## Conserved hypothetical archeal protein (MMP1704) in Methanococcus maripaludis

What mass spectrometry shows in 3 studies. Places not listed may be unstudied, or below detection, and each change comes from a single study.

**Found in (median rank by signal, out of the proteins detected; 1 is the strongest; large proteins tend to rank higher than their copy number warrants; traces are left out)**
  cultured cells — #410 of 730 (3 studies, 400 to 470)
  cultured cells (Methanococcus maripaludis with Desulfovibrio vulgaris) — #880 of 3000 (1 study)

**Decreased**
  HR2 coculture sample 300 vs ancestral coculture — syntrophic coculture of Methanococcus maripaludis and Desulfovibrio vulgaris — 13x (n=5)
  HR2 coculture sample 1000 vs ancestral coculture — syntrophic coculture of Methanococcus maripaludis and Desulfovibrio vulgaris — 12x (n=5)